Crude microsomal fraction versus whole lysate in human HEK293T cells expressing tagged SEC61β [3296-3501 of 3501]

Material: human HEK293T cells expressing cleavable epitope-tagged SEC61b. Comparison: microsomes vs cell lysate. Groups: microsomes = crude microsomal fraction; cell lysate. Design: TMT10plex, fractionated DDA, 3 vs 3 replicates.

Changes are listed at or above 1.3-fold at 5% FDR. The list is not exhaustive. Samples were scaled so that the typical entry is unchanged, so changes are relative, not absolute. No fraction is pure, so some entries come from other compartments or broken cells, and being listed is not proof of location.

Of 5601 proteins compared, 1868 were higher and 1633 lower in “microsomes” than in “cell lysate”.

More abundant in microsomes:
gene_name	protein	fold_change	consistent_replicates
PPWD1	Peptidylprolyl isomerase domain and WD repeat-containing protein 1	1.5-fold	3/3
MAP1LC3B2	Microtubule-associated protein 1 light chain 3 beta 2	1.5-fold	3/3
PLBD2	Putative phospholipase B-like 2	1.5-fold	3/3
SVIL	Supervillin	1.5-fold	3/3
SNRPA	U1 small nuclear ribonucleoprotein A	1.5-fold	3/3
SLC1A3	Excitatory amino acid transporter 1	1.5-fold	3/3
POP1	Ribonucleases P/MRP protein subunit POP1	1.5-fold	3/3
TAX1BP1	Tax1-binding protein 1	1.5-fold	3/3
PSMD7	26S proteasome non-ATPase regulatory subunit 7	1.5-fold	3/3
NISCH	Nischarin	1.5-fold	3/3
INSR	Insulin receptor	1.5-fold	3/3
ZNF592	Zinc finger protein 592	1.5-fold	3/3
GALNT1	Polypeptide N-acetylgalactosaminyltransferase 1	1.5-fold	3/3
SNRPD3	Small nuclear ribonucleoprotein Sm D3	1.5-fold	3/3
DNAJB6	DnaJ homolog subfamily B member 6	1.5-fold	3/3
JUP	Junction plakoglobin	1.5-fold	3/3
ATXN2L	Ataxin-2-like protein	1.5-fold	3/3
ALG5	Dolichyl-phosphate beta-glucosyltransferase	1.5-fold	3/3
RANBP9	Ran-binding protein 9	1.5-fold	3/3
POP7	Ribonuclease P protein subunit p20	1.5-fold	3/3
POLR2M	DNA-directed RNA polymerase II subunit GRINL1A	1.5-fold	3/3
MTUS1	Microtubule-associated tumor suppressor 1	1.5-fold	3/3
RAB31	Ras-related protein Rab-31	1.5-fold	3/3
PALM2AKAP2	PALM2 and AKAP2 fusion	1.5-fold	3/3
KMT2B	Histone-lysine N-methyltransferase 2B	1.5-fold	3/3
BRD7	Bromodomain-containing protein 7	1.5-fold	3/3
NOTCH2	Neurogenic locus notch homolog protein 2	1.5-fold	3/3
VPS13D	Intermembrane lipid transfer protein VPS13D	1.5-fold	3/3
GLIPR2	Golgi-associated plant pathogenesis-related protein 1	1.5-fold	3/3
ZCCHC17	Zinc finger CCHC domain-containing protein 17	1.5-fold	3/3
PSMD3	26S proteasome non-ATPase regulatory subunit 3	1.5-fold	3/3
LSS	Lanosterol synthase	1.5-fold	3/3
ZDHHC20	Palmitoyltransferase ZDHHC20	1.5-fold	3/3
GTF3C2	General transcription factor 3C polypeptide 2	1.5-fold	3/3
HECTD3	E3 ubiquitin-protein ligase HECTD3	1.5-fold	3/3
SRRM2	Serine/arginine repetitive matrix protein 2	1.5-fold	3/3
SNRPF	Small nuclear ribonucleoprotein F	1.4-fold	3/3
EXOSC4	Exosome complex component RRP41	1.4-fold	3/3
SLC20A2	Sodium-dependent phosphate transporter 2	1.4-fold	3/3
ZFC3H1	Zinc finger C3H1 domain-containing protein	1.4-fold	3/3
DNPEP	Aspartyl aminopeptidase	1.4-fold	3/3
UBR4	E3 ubiquitin-protein ligase UBR4	1.4-fold	3/3
TTC17	Tetratricopeptide repeat protein 17	1.4-fold	3/3
LTV1	Protein LTV1 homolog	1.4-fold	3/3
STX4	Syntaxin-4	1.4-fold	3/3
F11R	Junctional adhesion molecule A	1.4-fold	3/3
RADIL	Ras-associating and dilute domain-containing protein	1.4-fold	3/3
THOC7	THO complex subunit 7	1.4-fold	3/3
TOE1	Target of EGR1 protein 1	1.4-fold	3/3
IFT56	Intraflagellar transport protein 56	1.4-fold	3/3
RBMX2	RNA-binding motif protein, X-linked 2	1.4-fold	3/3
DIXDC1	Dixin	1.4-fold	3/3
EPHA3	Ephrin type-A receptor 3	1.4-fold	3/3
PSMB3	Proteasome subunit beta type-3	1.4-fold	3/3
ALG9	Alpha-1,2-mannosyltransferase ALG9	1.4-fold	3/3
GGCX	Vitamin K-dependent gamma-carboxylase	1.4-fold	3/3
TSR3	18S rRNA aminocarboxypropyltransferase	1.4-fold	3/3
PJA1	E3 ubiquitin-protein ligase Praja-1	1.4-fold	3/3
CAPZB	F-actin-capping protein subunit beta	1.4-fold	3/3
DCP1B	mRNA-decapping enzyme 1B	1.4-fold	3/3
ARL6IP5	PRA1 family protein 3	1.4-fold	3/3
SCPEP1	Retinoid-inducible serine carboxypeptidase	1.4-fold	3/3
TUBGCP3	Gamma-tubulin complex component 3	1.4-fold	3/3
ZNF593	Zinc finger protein 593	1.4-fold	3/3
NCR3LG1	Natural cytotoxicity triggering receptor 3 ligand 1	1.4-fold	3/3
TCTN3	Tectonic-3	1.4-fold	3/3
NEPRO	Nucleolus and neural progenitor protein	1.4-fold	3/3
DSN1	Kinetochore-associated protein DSN1 homolog	1.4-fold	3/3
HEXA	Beta-hexosaminidase subunit alpha	1.4-fold	3/3
OSBPL3	Oxysterol-binding protein-related protein 3	1.4-fold	3/3
PARP2	Poly [ADP-ribose] polymerase 2	1.4-fold	3/3
SF3A2	Splicing factor 3A subunit 2	1.4-fold	3/3
MINPP1	Multiple inositol polyphosphate phosphatase 1	1.4-fold	3/3
TUBGCP5	Gamma-tubulin complex component 5	1.4-fold	3/3
TRAF7	E3 ubiquitin-protein ligase TRAF7	1.4-fold	3/3
BACH1	Transcription regulator protein BACH1	1.4-fold	3/3
GPD1L	Glycerol-3-phosphate dehydrogenase 1-like protein	1.4-fold	3/3
PLXNA1	Plexin-A1	1.4-fold	3/3
RPSA	Small ribosomal subunit protein uS2	1.4-fold	3/3
EIF2B3	Translation initiation factor eIF2B subunit gamma	1.4-fold	3/3
PEX13	Peroxisomal membrane protein PEX13	1.4-fold	3/3
NT5C3A	Cytosolic 5'-nucleotidase 3A	1.4-fold	3/3
RALA	Ras-related protein Ral-A	1.4-fold	3/3
ZNF574	Zinc finger protein 574	1.4-fold	3/3
FMNL2	Formin-like protein 2	1.4-fold	3/3
PSMD4	26S proteasome non-ATPase regulatory subunit 4	1.4-fold	3/3
IL1RAP	Interleukin-1 receptor accessory protein	1.4-fold	3/3
TRMT6	tRNA (adenine(58)-N(1))-methyltransferase non-catalytic subunit TRM6	1.4-fold	3/3
MARCHF7	E3 ubiquitin-protein ligase MARCHF7	1.4-fold	3/3
PYGB	Glycogen phosphorylase, brain form	1.4-fold	3/3
ROBO1	Roundabout homolog 1	1.4-fold	3/3
STXBP3	Syntaxin-binding protein 3	1.4-fold	3/3
MAN2A1	Alpha-mannosidase 2	1.4-fold	3/3
UCHL5	Ubiquitin carboxyl-terminal hydrolase isozyme L5	1.4-fold	3/3
LSM11	U7 snRNA-associated Sm-like protein LSm11	1.4-fold	3/3
SLC7A2	Cationic amino acid transporter 2	1.4-fold	3/3
FUNDC2	FUN14 domain-containing protein 2	1.4-fold	3/3
ING3	Inhibitor of growth protein 3	1.4-fold	3/3
PRPF4	U4/U6 small nuclear ribonucleoprotein Prp4	1.4-fold	3/3
GOLM2	Protein GOLM2	1.4-fold	3/3
NCOA5	Nuclear receptor coactivator 5	1.4-fold	3/3
PLCH1	1-phosphatidylinositol 4,5-bisphosphate phosphodiesterase eta-1	1.4-fold	3/3
RHOA	Transforming protein RhoA	1.4-fold	3/3
STRN3	Striatin-3	1.4-fold	3/3
GNAS	Guanine nucleotide-binding protein G(s) subunit alpha isoforms XLas	1.4-fold	3/3
ANAPC5	Anaphase-promoting complex subunit 5	1.4-fold	3/3
LDLR	Low-density lipoprotein receptor	1.4-fold	3/3
ADARB1	Double-stranded RNA-specific editase 1	1.4-fold	3/3
PCDH9	Protocadherin-9	1.4-fold	3/3
CNTN1	Contactin-1	1.4-fold	3/3
DHX8	ATP-dependent RNA helicase DHX8	1.4-fold	3/3
AKAP8	A-kinase anchor protein 8	1.4-fold	3/3
EGFR	Epidermal growth factor receptor	1.4-fold	3/3
ZMAT2	Zinc finger matrin-type protein 2	1.4-fold	3/3
FTSJ1	tRNA (cytidine(32)/guanosine(34)-2'-O)-methyltransferase	1.4-fold	3/3
OTUD4	OTU domain-containing protein 4	1.4-fold	3/3
ELL	RNA polymerase II elongation factor ELL	1.4-fold	3/3
PSMC6	26S proteasome regulatory subunit 10B	1.4-fold	3/3
LSM12	Protein LSM12	1.4-fold	3/3
LRIG2	Leucine-rich repeats and immunoglobulin-like domains protein 2	1.4-fold	3/3
EPC1	Enhancer of polycomb homolog 1	1.4-fold	3/3
EMG1	Ribosomal RNA small subunit methyltransferase NEP1	1.4-fold	3/3
FAM234A	Protein FAM234A	1.4-fold	3/3
BIRC6	Dual E2 ubiquitin-conjugating enzyme/E3 ubiquitin-protein ligase BIRC6	1.4-fold	3/3
GPATCH11	G patch domain-containing protein 11	1.4-fold	3/3
CEP131	Centrosomal protein of 131 kDa	1.4-fold	3/3
INTS12	Integrator complex subunit 12	1.4-fold	3/3
NAGLU	Alpha-N-acetylglucosaminidase	1.4-fold	3/3
STXBP2	Syntaxin-binding protein 2	1.4-fold	3/3
ZDBF2	DBF4-type zinc finger-containing protein 2	1.4-fold	3/3
FRRS1L	DOMON domain-containing protein FRRS1L	1.4-fold	3/3
MPZL1	Myelin protein zero-like protein 1	1.4-fold	3/3
FMNL3	Formin-like protein 3	1.4-fold	3/3
TAP2	Antigen peptide transporter 2	1.4-fold	3/3
GOLPH3	Golgi phosphoprotein 3	1.4-fold	3/3
MED4	Mediator of RNA polymerase II transcription subunit 4	1.4-fold	3/3
SRFBP1	Serum response factor-binding protein 1	1.4-fold	3/3
NUDT12	NAD-capped RNA hydrolase NUDT12	1.4-fold	3/3
ZNF408	Zinc finger protein 408	1.4-fold	3/3
PSMC5	26S proteasome regulatory subunit 8	1.4-fold	3/3
CUL3	Cullin-3	1.4-fold	3/3
MED8	Mediator of RNA polymerase II transcription subunit 8	1.4-fold	3/3
ADRM1	Proteasomal ubiquitin receptor ADRM1	1.4-fold	3/3
PLXNB2	Plexin-B2	1.4-fold	3/3
PKP2	Plakophilin-2	1.4-fold	3/3
BORCS5	BLOC-1-related complex subunit 5	1.4-fold	3/3
SDCBP	Syntenin-1	1.4-fold	3/3
ELF1	ETS-related transcription factor Elf-1	1.4-fold	3/3
ADGRL2	Adhesion G protein-coupled receptor L2	1.4-fold	3/3
CDC42BPA	Serine/threonine-protein kinase MRCK alpha	1.4-fold	3/3
THOC2	THO complex subunit 2	1.4-fold	3/3
INTS2	Integrator complex subunit 2	1.4-fold	3/3
KLHL18	Kelch-like protein 18	1.4-fold	3/3
PSMC3	26S proteasome regulatory subunit 6A	1.4-fold	3/3
TYK2	Non-receptor tyrosine-protein kinase TYK2	1.4-fold	3/3
TRPS1	Zinc finger transcription factor Trps1	1.4-fold	3/3
PIK3C2A	Phosphatidylinositol 4-phosphate 3-kinase C2 domain-containing subunit alpha	1.4-fold	3/3
STK11IP	Serine/threonine-protein kinase 11-interacting protein	1.4-fold	3/3
FAM171A1	Protein FAM171A1	1.4-fold	3/3
SIPA1L1	Signal-induced proliferation-associated 1-like protein 1	1.4-fold	3/3
HMGB3	High mobility group protein B3	1.4-fold	3/3
ATP1B3	Sodium/potassium-transporting ATPase subunit beta-3	1.4-fold	3/3
CDC16	Cell division cycle protein 16 homolog	1.4-fold	3/3
SGTA	Small glutamine-rich tetratricopeptide repeat-containing protein alpha	1.4-fold	3/3
BYSL	Bystin	1.4-fold	3/3
PLA2G15	Lysosomal phospholipase A and acyltransferase	1.4-fold	3/3
ZC3HAV1L	Zinc finger CCCH-type antiviral protein 1-like	1.4-fold	3/3
CMSS1	Protein CMSS1	1.4-fold	3/3
IGBP1	Immunoglobulin-binding protein 1	1.4-fold	3/3
PKMYT1	Membrane-associated tyrosine- and threonine-specific cdc2-inhibitory kinase	1.3-fold	3/3
GID8	Glucose-induced degradation protein 8 homolog	1.3-fold	3/3
TNFAIP1	BTB/POZ domain-containing adapter for CUL3-mediated RhoA degradation protein 2	1.3-fold	3/3
COL14A1	Collagen alpha-1(XIV) chain	1.3-fold	3/3
CUL7	Cullin-7	1.3-fold	3/3
ZKSCAN1	Zinc finger protein with KRAB and SCAN domains 1	1.3-fold	3/3
EXOSC1	Exosome complex component CSL4	1.3-fold	3/3
PRRC2A	Protein PRRC2A	1.3-fold	3/3
RADX	RPA-related protein RADX	1.3-fold	3/3
SNRNP70	U1 small nuclear ribonucleoprotein 70 kDa	1.3-fold	3/3
RNF217	E3 ubiquitin-protein ligase RNF217	1.3-fold	3/3
CDC42	Cell division control protein 42 homolog	1.3-fold	3/3
SBNO2	Protein strawberry notch homolog 2	1.3-fold	3/3
SMTN	Smoothelin	1.3-fold	3/3
SLU7	Pre-mRNA-splicing factor SLU7	1.3-fold	3/3
PPP1CB	Serine/threonine-protein phosphatase PP1-beta catalytic subunit	1.3-fold	3/3
ARPC1B	Actin-related protein 2/3 complex subunit 1B	1.3-fold	3/3
PXDN	Peroxidasin homolog	1.3-fold	3/3
NEU3	Sialidase-3	1.3-fold	3/3
RRAGD	Ras-related GTP-binding protein D	1.3-fold	3/3
IRS4	Insulin receptor substrate 4	1.3-fold	3/3
TRRAP	Transformation/transcription domain-associated protein	1.3-fold	3/3
EXOSC7	Exosome complex component RRP42	1.3-fold	3/3
WDR24	GATOR2 complex protein WDR24	1.3-fold	3/3
IQGAP3	Ras GTPase-activating-like protein IQGAP3	1.3-fold	3/3
KIF3C	Kinesin-like protein KIF3C	1.3-fold	3/3
SNRPGP15	Putative small nuclear ribonucleoprotein G-like protein 15	1.3-fold	3/3
ANAPC10	Anaphase-promoting complex subunit 10	1.3-fold	3/3
CACTIN	Splicing factor Cactin	1.3-fold	3/3
COLEC12	Collectin-12	1.3-fold	3/3
PPP1R9B	Neurabin-2	1.3-fold	3/3
SLC4A2	Anion exchange protein 2	1.3-fold	3/3
KLHL26	Kelch-like protein 26	1.3-fold	3/3
METTL16	RNA N(6)-adenosine-methyltransferase METTL16	1.3-fold	3/3
SMURF1	E3 ubiquitin-protein ligase SMURF1	1.3-fold	3/3
PIP5K1A	Phosphatidylinositol 4-phosphate 5-kinase type-1 alpha	1.3-fold	3/3
SRSF8	Serine/arginine-rich splicing factor 8	1.3-fold	3/3